TG 18:2_37:1

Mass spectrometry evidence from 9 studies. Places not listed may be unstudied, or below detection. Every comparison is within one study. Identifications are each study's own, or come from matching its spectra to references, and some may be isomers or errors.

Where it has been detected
* blood plasma (Homo sapiens): 3 studies
* blood serum (Homo sapiens): 1 study
* MCF-7 cells (Homo sapiens): 1 study
* T-47D cells (Homo sapiens): 1 study
* A549 cells (Homo sapiens): 1 study
* liver (Mus musculus): 1 study
* pancreatic tumor cancer cells (Mus musculus): 1 study

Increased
* bone marrow-derived macrophages from male C57BL/6J mice; TLR2 ligand (48 h) vs no ligand, both preloaded with acetylated LDL: 1.6x (n=4)
* bone marrow-derived macrophages from male C57BL/6J mice; TLR3 ligand (48 h) vs no ligand, both preloaded with acetylated LDL: 3x (n=4)
* bone marrow-derived macrophages from male C57BL/6J mice; TLR4 ligand (48 h) vs no ligand, both preloaded with acetylated LDL: 3.5x (n=4)
* bone marrow-derived macrophages from male C57BL/6J mice; TLR7 ligand (48 h) vs no ligand, both preloaded with acetylated LDL: 3.8x (n=4)
* bone marrow-derived macrophages from male C57BL/6J mice; TLR9 ligand (48 h) vs no ligand, both preloaded with acetylated LDL: 1.7x (n=4)
* human MCF-7 breast cancer cells; giredestrant (1 nM, 7 days) vs DMSO: 1.7x (n=4)
* human MCF-7 breast cancer cells; palbociclib (200 nM, 7 days) vs DMSO: 1.6x (n=4)
* human MCF-7 breast cancer cells; giredestrant plus palbociclib (7 days) vs DMSO: 4.9x (n=4)

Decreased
* human T-47D breast cancer cells; giredestrant plus palbociclib (7 days) vs DMSO: 1.7x (n=4)